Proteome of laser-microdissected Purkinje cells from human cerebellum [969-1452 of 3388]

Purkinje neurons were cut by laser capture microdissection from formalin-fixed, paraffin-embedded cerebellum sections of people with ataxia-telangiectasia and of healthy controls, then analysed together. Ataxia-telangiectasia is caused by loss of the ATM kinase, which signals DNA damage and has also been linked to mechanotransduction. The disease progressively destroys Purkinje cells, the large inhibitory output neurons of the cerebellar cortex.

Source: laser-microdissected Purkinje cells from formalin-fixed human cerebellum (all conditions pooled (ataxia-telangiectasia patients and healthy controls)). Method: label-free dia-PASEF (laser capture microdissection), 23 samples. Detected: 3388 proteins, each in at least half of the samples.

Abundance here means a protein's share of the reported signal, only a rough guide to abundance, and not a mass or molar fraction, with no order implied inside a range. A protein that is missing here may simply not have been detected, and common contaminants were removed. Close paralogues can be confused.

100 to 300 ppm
symbol,description
A2M,Alpha-2-macroglobulin
ABI2,Abl interactor 2
ACACA,Acetyl-CoA carboxylase 1
ACAD9,"Complex I assembly factor ACAD9, mitochondrial"
ACAT2,"Acetyl-CoA acetyltransferase, cytosolic"
ACIN1,Apoptotic chromatin condensation inducer in the nucleus
ADAM11,Disintegrin and metalloproteinase domain-containing protein 11
AGAP3,"Arf-GAP with GTPase, ANK repeat and PH domain-containing protein 3"
AGL,Glycogen debranching enzyme
AGRN,Agrin
AHNAK,Neuroblast differentiation-associated protein AHNAK
AKR1A1,Aldo-keto reductase family 1 member A1
AKR7A2,Aflatoxin B1 aldehyde reductase member 2
ALAD,Delta-aminolevulinic acid dehydratase
ALOXE3,Hydroperoxide isomerase ALOXE3
ANK3,Ankyrin-3
ANP32B,Acidic leucine-rich nuclear phosphoprotein 32 family member B
ANXA3,Annexin A3
AP1B1,AP-1 complex subunit beta-1
AP1G1,AP-1 complex subunit gamma-1
APEH,Acylamino-acid-releasing enzyme
APOD,Apolipoprotein D
APRT,Adenine phosphoribosyltransferase
ARF6,ADP-ribosylation factor 6
ARHGDIB,Rho GDP-dissociation inhibitor 2
ARL1,ADP-ribosylation factor-like protein 1
ARL2,ADP-ribosylation factor-like protein 2
ARL3,ADP-ribosylation factor-like protein 3
ARPC5L,Actin-related protein 2/3 complex subunit 5-like protein
ARPIN,Arpin
ARR3,Arrestin-C
ATIC,Bifunctional purine biosynthesis protein ATIC
ATP6V1C1,V-type proton ATPase subunit C 1
ATP6V1F,V-type proton ATPase subunit F
ATP6V1H,V-type proton ATPase subunit H
ATXN10,Ataxin-10
BAG6,Large proline-rich protein BAG6
BAIAP2,BAR/IMD domain-containing adapter protein 2
BANF1,Barrier-to-autointegration factor
BAZ1B,Tyrosine-protein kinase BAZ1B
BBOX1,Gamma-butyrobetaine dioxygenase
BCAP31,B-cell receptor-associated protein 31
BCKDHA,"2-oxoisovalerate dehydrogenase subunit alpha, mitochondrial"
BLVRB,Flavin reductase (NADPH)
BRK1,Protein BRICK1
C11orf54,Ester hydrolase C11orf54
C3,Complement C3
CACNA2D2,Voltage-dependent calcium channel subunit alpha-2/delta-2
CACYBP,Calcyclin-binding protein
CAMK2D,Calcium/calmodulin-dependent protein kinase type II subunit delta
CAND2,Cullin-associated NEDD8-dissociated protein 2
CAP2,Adenylyl cyclase-associated protein 2
CAPNS1,Calpain small subunit 1
CAPRIN1,Caprin-1
CARS1,"Cysteine--tRNA ligase, cytoplasmic"
CASK,Peripheral plasma membrane protein CASK
CBR3,Carbonyl reductase [NADPH] 3
CCDC47,PAT complex subunit CCDC47
CDC37,Hsp90 co-chaperone Cdc37
CDC42BPA,Serine/threonine-protein kinase MRCK alpha
CEND1,Cell cycle exit and neuronal differentiation protein 1
CEP76,Centrosomal protein of 76 kDa
CHCHD6,MICOS complex subunit MIC25
CHDH,"Choline dehydrogenase, mitochondrial"
CHMP2A,Charged multivesicular body protein 2a
CHMP4B,Charged multivesicular body protein 4b
CHST2,Carbohydrate sulfotransferase 2
CIRBP,Cold-inducible RNA-binding protein
CLIC1,Chloride intracellular channel protein 1
CLIP2,CAP-Gly domain-containing linker protein 2
CLUH,Clustered mitochondria protein homolog
CLVS2,Clavesin-2
CNTN2,Contactin-2
COASY,Bifunctional coenzyme A synthase
COG5,Conserved oligomeric Golgi complex subunit 5
COPE,Coatomer subunit epsilon
COPG1,Coatomer subunit gamma-1
COPS4,COP9 signalosome complex subunit 4
COX5B,"Cytochrome c oxidase subunit 5B, mitochondrial"
CPSF6,Cleavage and polyadenylation specificity factor subunit 6
CRAT,Carnitine O-acetyltransferase
CRELD1,Protein disulfide isomerase CRELD1
CSTB,Cystatin-B
CTNNA2,Catenin alpha-2
CTNNB1,Catenin beta-1
CTPS1,CTP synthase 1
CUL3,Cullin-3
CUL5,Cullin-5
CUTA,Protein CutA
CYC1,"Cytochrome c1, heme protein, mitochondrial"
CYFIP1,Cytoplasmic FMR1-interacting protein 1
CYRIA,CYFIP-related Rac1 interactor A
CYTH2,Cytohesin-2
DCAKD,Dephospho-CoA kinase domain-containing protein
DCLK1,Serine/threonine-protein kinase DCLK1
DCTN3,Dynactin subunit 3
DDB1,DNA damage-binding protein 1
DDX23,Probable ATP-dependent RNA helicase DDX23
DDX42,ATP-dependent RNA helicase DDX42
DDX59,Probable ATP-dependent RNA helicase DDX59
DEK,Protein DEK
DGKZ,Diacylglycerol kinase zeta
DHRS7,Dehydrogenase/reductase SDR family member 7
DHX30,ATP-dependent RNA helicase DHX30
DHX57,Putative ATP-dependent RNA helicase DHX57
DIRAS2,GTP-binding protein Di-Ras2
DLG4,Disks large homolog 4
DNAJA1,DnaJ homolog subfamily A member 1
DPY19L3,Protein C-mannosyl-transferase DPY19L3
DPYSL4,Dihydropyrimidinase-related protein 4
DRG1,Developmentally-regulated GTP-binding protein 1
DRG2,Developmentally-regulated GTP-binding protein 2
DST,Dystonin
DTNA,Dystrobrevin alpha
DYNLL1,"Dynein light chain 1, cytoplasmic"
ECM1,Extracellular matrix protein 1
EDF1,Endothelial differentiation-related factor 1
EEF1B2,Elongation factor 1-beta
EFHD2,EF-hand domain-containing protein D2
EFTUD2,116 kDa U5 small nuclear ribonucleoprotein component
EHD1,EH domain-containing protein 1
EHD3,EH domain-containing protein 3
EIF2AK2,"Interferon-induced, double-stranded RNA-activated protein kinase"
EIF2S3,Eukaryotic translation initiation factor 2 subunit 3
EIF3D,Eukaryotic translation initiation factor 3 subunit D
EIF3I,Eukaryotic translation initiation factor 3 subunit I
EIF4B,Eukaryotic translation initiation factor 4B
EIF4G3,Eukaryotic translation initiation factor 4 gamma 3
EIF5,Eukaryotic translation initiation factor 5
ELMO1,Engulfment and cell motility protein 1
ELMOD1,ELMO domain-containing protein 1
EMC1,ER membrane protein complex subunit 1
EPDR1,Mammalian ependymin-related protein 1
EPPK1,Epiplakin
EPS15L1,Epidermal growth factor receptor substrate 15-like 1
ERLIN2,Erlin-2
ERO1A,ERO1-like protein alpha
ETF1,Eukaryotic peptide chain release factor subunit 1
ETHE1,"Persulfide dioxygenase ETHE1, mitochondrial"
EWSR1,RNA-binding protein EWS
EXOC5,Exocyst complex component 5
EXOC6B,Exocyst complex component 6B
EXOC8,Exocyst complex component 8
EXTL2,Exostosin-like 2
EZR,Ezrin
FAF1,FAS-associated factor 1
FAM120A,Constitutive coactivator of PPAR-gamma-like protein 1
FBL,rRNA 2'-O-methyltransferase fibrillarin
FBLL1,RNA 2'-O-methyltransferase FBLL1
FIBP,Acidic fibroblast growth factor intracellular-binding protein
FKBP2,Peptidyl-prolyl cis-trans isomerase FKBP2
FLOT2,Flotillin-2
FMR1,Fragile X messenger ribonucleoprotein 1
FN3K,Fructosamine-3-kinase
FUBP1,Far upstream element-binding protein 1
FUBP3,Far upstream element-binding protein 3
FYN,Tyrosine-protein kinase Fyn
G6PD,Glucose-6-phosphate 1-dehydrogenase
GABRA1,Gamma-aminobutyric acid receptor subunit alpha-1
GAD1,Glutamate decarboxylase 1
GARS1,Glycine--tRNA ligase
GBA2,Non-lysosomal glucosylceramidase
GBE1,"1,4-alpha-glucan-branching enzyme"
GCA,Grancalcin
GCLC,Glutamate--cysteine ligase catalytic subunit
GCN1,Stalled ribosome sensor GCN1
GDAP1,Ganglioside-induced differentiation-associated protein 1
GDPD3,Lysophospholipase D GDPD3
GFM1,"Elongation factor G, mitochondrial"
GGH,Gamma-glutamyl hydrolase
GMFB,Glia maturation factor beta
GNG7,Guanine nucleotide-binding protein G(I)/G(S)/G(O) subunit gamma-7
GNPDA1,Glucosamine-6-phosphate deaminase 1
GOLGA3,Golgin subfamily A member 3
GPR158,Metabotropic glycine receptor
GPT,Alanine aminotransferase 1
GRHPR,Glyoxylate reductase/hydroxypyruvate reductase
GRIA2,Glutamate receptor 2
GRID2IP,Delphilin
GRIN1,"Glutamate receptor ionotropic, NMDA 1"
GRK2,Beta-adrenergic receptor kinase 1
GSDME,Gasdermin-E
GSK3B,Glycogen synthase kinase-3 beta
GSS,Glutathione synthetase
GTF2I,General transcription factor II-I
GYS1,"Glycogen [starch] synthase, muscle"
H2AC4/H2AC25/H2AC6,Histone H2A type 1-B/E
HDAC6,Protein deacetylase HDAC6
HDGFL2,Hepatoma-derived growth factor-related protein 2
HDLBP,Vigilin
HIP1R,Huntingtin-interacting protein 1-related protein
HP,Haptoglobin
HPCAL4,Hippocalcin-like protein 4
HSDL1,Inactive hydroxysteroid dehydrogenase-like protein 1
HSPA2,Heat shock-related 70 kDa protein 2
HSPG2,Basement membrane-specific heparan sulfate proteoglycan core protein
HSPH1,Heat shock protein 105 kDa
IARS2,"Isoleucine--tRNA ligase, mitochondrial"
IDH1,Isocitrate dehydrogenase [NADP] cytoplasmic
IGBP1,Immunoglobulin-binding protein 1
IGHA1,Immunoglobulin heavy constant alpha 1
IGHG3,Immunoglobulin heavy constant gamma 3
IGKC,Immunoglobulin kappa constant
IPO7,Importin-7
IQSEC1,IQ motif and SEC7 domain-containing protein 1
ISCA2,"Iron-sulfur cluster assembly 2 homolog, mitochondrial"
IVD,"Isovaleryl-CoA dehydrogenase, mitochondrial"
KCNA1,Potassium voltage-gated channel subfamily A member 1
KCNAB2,Voltage-gated potassium channel subunit beta-2
KHDRBS1,"KH domain-containing, RNA-binding, signal transduction-associated protein 1"
KHSRP,Far upstream element-binding protein 2
KIF16B,Kinesin-like protein KIF16B
KIF21A,Kinesin-like protein KIF21A
KIF3A,Kinesin-like protein KIF3A
KLC2,Kinesin light chain 2
KPNA4,Importin subunit alpha-3
KPNA5,Importin subunit alpha-6
KRT19,"Keratin, type I cytoskeletal 19"
KTN1,Kinectin
KYAT3,Kynurenine--oxoglutarate transaminase 3
L1CAM,Neural cell adhesion molecule L1
LAMB2,Laminin subunit beta-2
LAMC1,Laminin subunit gamma-1
LAMP2,Lysosome-associated membrane glycoprotein 2
LANCL2,LanC-like protein 2
LAP3,Cytosol aminopeptidase
LARP1,La-related protein 1
LARS2,"Leucine--tRNA ligase, mitochondrial"
LGALS1,Galectin-1
LHPP,Phospholysine phosphohistidine inorganic pyrophosphate phosphatase
LIMCH1,LIM and calponin homology domains-containing protein 1
LLGL1,Lethal(2) giant larvae protein homolog 1
LMAN1,Protein ERGIC-53
LMAN2L,VIP36-like protein
LONP1,"Lon protease homolog, mitochondrial"
LSM3,U6 snRNA-associated Sm-like protein LSm3
LSM6,U6 snRNA-associated Sm-like protein LSm6
LTF,Lactotransferrin
LYPLA2,Acyl-protein thioesterase 2
M6PR,Cation-dependent mannose-6-phosphate receptor
MAG,Myelin-associated glycoprotein
MAP2K2,Dual specificity mitogen-activated protein kinase kinase 2
MAP4,Microtubule-associated protein 4
MAP6,Microtubule-associated protein 6
MAPK9,Mitogen-activated protein kinase 9
MAPRE3,Microtubule-associated protein RP/EB family member 3
MARK3,MAP/microtubule affinity-regulating kinase 3
ME2,"NAD-dependent malic enzyme, mitochondrial"
MECR,"Enoyl-[acyl-carrier-protein] reductase, mitochondrial"
MIEN1,Migration and invasion enhancer 1
MINK1,Misshapen-like kinase 1
MOGS,Mannosyl-oligosaccharide glucosidase
MPST,3-mercaptopyruvate sulfurtransferase
MRPS28,Small ribosomal subunit protein bS1m
MSI2,RNA-binding protein Musashi homolog 2
MT-ND4,NADH-ubiquinone oxidoreductase chain 4
MT3,Metallothionein-3
MTDH,Protein LYRIC
MVP,Major vault protein
MYH14,Myosin-14
NAA15,"N-alpha-acetyltransferase 15, NatA auxiliary subunit"
NADK2,"NAD kinase 2, mitochondrial"
NAGK,N-acetyl-D-glucosamine kinase
NAMPT,Nicotinamide phosphoribosyltransferase
NAP1L4,Nucleosome assembly protein 1-like 4
NAPG,Gamma-soluble NSF attachment protein
NARS1,"Asparagine--tRNA ligase, cytoplasmic"
NAT8L,N-acetylaspartate synthetase
NCAN,Neurocan core protein
NCEH1,Neutral cholesterol ester hydrolase 1
NCS1,Neuronal calcium sensor 1
NDUFA11,NADH dehydrogenase [ubiquinone] 1 alpha subcomplex subunit 11
NDUFAF3,NADH dehydrogenase [ubiquinone] 1 alpha subcomplex assembly factor 3
NDUFC2,NADH dehydrogenase [ubiquinone] 1 subunit C2
NDUFS4,"NADH dehydrogenase [ubiquinone] iron-sulfur protein 4, mitochondrial"
NDUFS7,"NADH dehydrogenase [ubiquinone] iron-sulfur protein 7, mitochondrial"
NEMF,Ribosome quality control complex subunit NEMF
NES,Nestin
NEXN,Nexilin
NFIX,Nuclear factor 1 X-type
NFS1,Cysteine desulfurase
NME3,Nucleoside diphosphate kinase 3
NOP56,Nucleolar protein 56
NOVA1,RNA-binding protein Nova-1
NPTX1,Neuronal pentraxin-1
NT5DC3,5'-nucleotidase domain-containing protein 3
NUDC,Nuclear migration protein nudC
NUDT16,U8 snoRNA-decapping enzyme
NUDT3,Diphosphoinositol polyphosphate phosphohydrolase 1
OXR1,Oxidation resistance protein 1
OXSR1,Serine/threonine-protein kinase OSR1
P4HB,Protein disulfide-isomerase
PABPC4,Polyadenylate-binding protein 4
PACS1,Phosphofurin acidic cluster sorting protein 1
PACSIN2,Protein kinase C and casein kinase substrate in neurons protein 2
PAICS,Bifunctional phosphoribosylaminoimidazole carboxylase/phosphoribosylaminoimidazole succinocarboxamide synthetase
PCBD1,Pterin-4-alpha-carbinolamine dehydratase
PCP4,Calmodulin regulator protein PCP4
PCYT1A,Choline-phosphate cytidylyltransferase A
PDCD10,Programmed cell death protein 10
PDCD6,Programmed cell death protein 6
PEF1,Peflin
PEPD,Xaa-Pro dipeptidase
PFDN2,Prefoldin subunit 2
PFKP,"ATP-dependent 6-phosphofructokinase, platelet type"
PFN2,Profilin-2
PGBD5,PiggyBac transposable element-derived protein 5
PGM2,Phosphopentomutase
PGM2L1,"Glucose 1,6-bisphosphate synthase"
PGM3,Phosphoacetylglucosamine mutase
PHYHIPL,Phytanoyl-CoA hydroxylase-interacting protein-like
PI4KA,Phosphatidylinositol 4-kinase alpha
PIP4K2C,Phosphatidylinositol 5-phosphate 4-kinase type-2 gamma
PITPNM1,Membrane-associated phosphatidylinositol transfer protein 1
PITRM1,"Presequence protease, mitochondrial"
PLAA,Phospholipase A-2-activating protein
PLCB3,"1-phosphatidylinositol 4,5-bisphosphate phosphodiesterase beta-3"
PLEKHD1,Pleckstrin homology domain-containing family D member 1
PLPP3,Phospholipid phosphatase 3
PMPCB,Mitochondrial-processing peptidase subunit beta
PMVK,Phosphomevalonate kinase
PNPO,Pyridoxine-5'-phosphate oxidase
PPA1,Inorganic pyrophosphatase
PPID,Peptidyl-prolyl cis-trans isomerase D
PPME1,Protein phosphatase methylesterase 1
PPP1R9B,Neurabin-2
PPP2CB/PPP2CA,Serine/threonine-protein phosphatase 2A catalytic subunit beta isoform
PRDX4,Peroxiredoxin-4
PREX1,"Phosphatidylinositol 3,4,5-trisphosphate-dependent Rac exchanger 1 protein"
PRKAA1,5'-AMP-activated protein kinase catalytic subunit alpha-1
PRKACB,cAMP-dependent protein kinase catalytic subunit beta
PRKG1,cGMP-dependent protein kinase 1
PRKRA,Interferon-inducible double-stranded RNA-dependent protein kinase activator A
PRMT5,Protein arginine N-methyltransferase 5
PRODH,"Proline dehydrogenase 1, mitochondrial"
PRPF31,U4/U6 small nuclear ribonucleoprotein Prp31
PRPF38B,Pre-mRNA-splicing factor 38B
PRPF40A,Pre-mRNA-processing factor 40 homolog A
PRPF6,Pre-mRNA-processing factor 6
PRPF8,Pre-mRNA-processing-splicing factor 8
PRRT2,Proline-rich transmembrane protein 2
PRXL2A,Peroxiredoxin-like 2A
PSD2,PH and SEC7 domain-containing protein 2
PSMA3,Proteasome subunit alpha type-3
PSMA6,Proteasome subunit alpha type-6
PSMB5,Proteasome subunit beta type-5
PSMC4,26S proteasome regulatory subunit 6B
PSMC6,26S proteasome regulatory subunit 10B
PSMD13,26S proteasome non-ATPase regulatory subunit 13
PSMD3,26S proteasome non-ATPase regulatory subunit 3
PSMD5,26S proteasome non-ATPase regulatory subunit 5
PTPA,Serine/threonine-protein phosphatase 2A activator
PTPN2,Tyrosine-protein phosphatase non-receptor type 2
PURB,Transcriptional regulator protein Pur-beta
RAB18,Ras-related protein Rab-18
RAB23,Ras-related protein Rab-23
RAB3C,Ras-related protein Rab-3C
RAB3GAP2,Rab3 GTPase-activating protein non-catalytic subunit
RAB4B,Ras-related protein Rab-4B
RAB5B,Ras-related protein Rab-5B
RAB6B,Ras-related protein Rab-6B
RABGGTA,Geranylgeranyl transferase type-2 subunit alpha
RABL3,Rab-like protein 3
RAD23B,UV excision repair protein RAD23 homolog B
RAD50,DNA repair protein RAD50
RALB,Ras-related protein Ral-B
RANGAP1,Ran GTPase-activating protein 1
RAP1A,Ras-related protein Rap-1A
RAP1GDS1,Rap1 GTPase-GDP dissociation stimulator 1
RBFOX3,RNA binding protein fox-1 homolog 3
RBM14,RNA-binding protein 14
RBM17,Splicing factor 45
RCC1,Regulator of chromosome condensation
RDH13,Retinol dehydrogenase 13
RGS8,Regulator of G-protein signaling 8
RHEB,GTP-binding protein Rheb
ROCK2,Rho-associated protein kinase 2
RPA1,Replication protein A 70 kDa DNA-binding subunit
RPH3A,Rabphilin-3A
RPL29,Large ribosomal subunit protein eL29
RPLP2,Large ribosomal subunit protein P2
RRBP1,Ribosome-binding protein 1
RRS1,Ribosome biogenesis regulatory protein homolog
RTN4,Reticulon-4
RTRAF,"RNA transcription, translation and transport factor protein"
RUSF1,RUS family member 1
RUVBL1,RuvB-like 1
SAP18,Histone deacetylase complex subunit SAP18
SCCPDH,Saccharopine dehydrogenase-like oxidoreductase
SDR39U1,Epimerase family protein SDR39U1
SEC11C,Signal peptidase complex catalytic subunit SEC11C
SEC24C,Protein transport protein Sec24C
SEC31A,Protein transport protein Sec31A
SEPTIN4,Septin-4
SF3B2,Splicing factor 3B subunit 2
SFXN1,Sideroflexin-1
SH3GL3,Endophilin-A3
SHANK1,SH3 and multiple ankyrin repeat domains protein 1
SHANK2,SH3 and multiple ankyrin repeat domains protein 2
SIGMAR1,Sigma non-opioid intracellular receptor 1
SIRPA,Tyrosine-protein phosphatase non-receptor type substrate 1
SLC24A2,Sodium/potassium/calcium exchanger 2
SLC25A13,"Electrogenic aspartate/glutamate antiporter SLC25A13, mitochondrial"
SLC2A3/SLC2A14,"Solute carrier family 2, facilitated glucose transporter member 3"
SLC30A9,"Proton-coupled zinc antiporter SLC30A9, mitochondrial"
SLIRP,"SRA stem-loop-interacting RNA-binding protein, mitochondrial"
SMAP2,Stromal membrane-associated protein 2
SMARCC2,SWI/SNF complex subunit SMARCC2
SNRNP200,U5 small nuclear ribonucleoprotein 200 kDa helicase
SNRPA,U1 small nuclear ribonucleoprotein A
SNRPB,Small nuclear ribonucleoprotein-associated proteins B and B'
SNTA1,Alpha-1-syntrophin
SNTB1,Beta-1-syntrophin
SNX15,Sorting nexin-15
SNX2,Sorting nexin-2
SPAG9,C-Jun-amino-terminal kinase-interacting protein 4
SPATA20,Spermatogenesis-associated protein 20
SPTB,"Spectrin beta chain, erythrocytic"
SRCIN1,SRC kinase signaling inhibitor 1
SRP68,Signal recognition particle subunit SRP68
SRP9,Signal recognition particle 9 kDa protein
SRPK2,SRSF protein kinase 2
SSR1,Translocon-associated protein subunit alpha
SSRP1,FACT complex subunit SSRP1
STAT3,Signal transducer and activator of transcription 3
STAU2,Double-stranded RNA-binding protein Staufen homolog 2
STIM1,Stromal interaction molecule 1
STT3B,Dolichyl-diphosphooligosaccharide--protein glycosyltransferase subunit STT3B
STX7,Syntaxin-7
SUB1,Activated RNA polymerase II transcriptional coactivator p15
SUGT1,Protein SGT1 homolog
SUPT16H,FACT complex subunit SPT16
SV2A,Synaptic vesicle glycoprotein 2A
SYT12,Synaptotagmin-12
SYT2,Synaptotagmin-2
TBC1D17,TBC1 domain family member 17
TBCC,Tubulin-specific chaperone C
TIMM44,Mitochondrial import inner membrane translocase subunit TIM44
TJP2,Tight junction protein 2
TLN2,Talin-2
TM9SF4,Transmembrane 9 superfamily member 4
TMCO1,Calcium load-activated calcium channel
TMEM109,Voltage-gated monoatomic cation channel TMEM109
TMT1A,Thiol S-methyltransferase TMT1A
TMX3,Protein disulfide-isomerase TMX3
TOLLIP,Toll-interacting protein
TOM1,Target of Myb1 membrane trafficking protein
TOP1,DNA topoisomerase 1
TOP2B,DNA topoisomerase 2-beta
TPD52L2,Tumor protein D54
TPR,Nucleoprotein TPR
TRAPPC1,Trafficking protein particle complex subunit 1
TRAPPC5,Trafficking protein particle complex subunit 5
TRAPPC6B,Trafficking protein particle complex subunit 6B
TSFM,"Elongation factor Ts, mitochondrial"
TSG101,Tumor susceptibility gene 101 protein
TST,Thiosulfate sulfurtransferase
TXNDC17,Thioredoxin domain-containing protein 17
TXNL1,Thioredoxin-like protein 1
TXNRD1,"Thioredoxin reductase 1, cytoplasmic"
UBA6,Ubiquitin-like modifier-activating enzyme 6
UBL4A,Ubiquitin-like protein 4A
UBR4,E3 ubiquitin-protein ligase UBR4
UBXN1,UBX domain-containing protein 1
UBXN6,UBX domain-containing protein 6
UFL1,E3 UFM1-protein ligase 1
VPS16,Vacuolar protein sorting-associated protein 16 homolog
VPS18,Vacuolar protein sorting-associated protein 18 homolog
VPS26A,Vacuolar protein sorting-associated protein 26A
VPS26B,Vacuolar protein sorting-associated protein 26B
VPS33B,Vacuolar protein sorting-associated protein 33B
VPS36,Vacuolar protein-sorting-associated protein 36
VPS52,Vacuolar protein sorting-associated protein 52 homolog
VPS53,Vacuolar protein sorting-associated protein 53 homolog
VTN,Vitronectin
WASF3,Actin-binding protein WASF3
WASHC5,WASH complex subunit 5
WDFY1,WD repeat and FYVE domain-containing protein 1
WDR18,WD repeat-containing protein 18
WDR7,WD repeat-containing protein 7
XPO1,Exportin-1
XPOT,Exportin-T
YKT6,Synaptobrevin homolog YKT6
ZFYVE26,Zinc finger FYVE domain-containing protein 26